Title: Proteins co-purifying with His-tagged SecY from Escherichia coli membranes after DSS cross-linking

SecYEG forms the main protein-translocation channel in the inner membrane of bacteria. Membranes from Escherichia coli BL21 cells overexpressing SecYEG, with or without a His tag on SecY, were solubilised in detergent and purified on cobalt resin. The material was treated, on the resin or after elution, with the amine-reactive cross-linker disuccinimidyl suberate (DSS) to capture weak or transient partners. Proteins enriched with the tagged bait are candidate SecYEG interactors.

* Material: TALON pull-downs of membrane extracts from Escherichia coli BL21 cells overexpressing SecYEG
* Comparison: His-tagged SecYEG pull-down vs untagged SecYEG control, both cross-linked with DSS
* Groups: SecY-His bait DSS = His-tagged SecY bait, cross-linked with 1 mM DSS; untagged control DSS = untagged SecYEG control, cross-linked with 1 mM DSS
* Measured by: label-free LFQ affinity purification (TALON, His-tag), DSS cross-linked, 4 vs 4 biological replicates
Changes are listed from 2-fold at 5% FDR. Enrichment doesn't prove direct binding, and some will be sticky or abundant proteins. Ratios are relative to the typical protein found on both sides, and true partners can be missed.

Of 439 proteins compared, 10 were enriched.

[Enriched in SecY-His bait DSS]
gene_name	accession	factor	same_direction_in	q
ppiD	P0ADY1	140x	3/3	0.03
secG	P0AG99	64x	4/4	0.03
dnaJ	P08622	49x	4/4	0.01
secY	P0AGA2	41x	4/4	0.03
dadA	P0A6J5	33x	4/4	0.03
dnaK	P0A6Y8	23x	4/4	0.01
pyrB	P0A786	16x	4/4	0.03
glpD	P13035	13x	4/4	0.01
ftsH	P0AAI3	11x	4/4	0.04
proS	P16659	9.3x	3/3	0.04

The periplasmic chaperone PpiD is the most strongly enriched protein, ahead of the bait SecY and its partner subunit SecG. Also enriched are the cytosolic chaperones DnaK and DnaJ and the membrane protease FtsH. Because cross-linking stabilises contacts, some enriched proteins may be near neighbours of SecYEG in the membrane rather than stable complex members.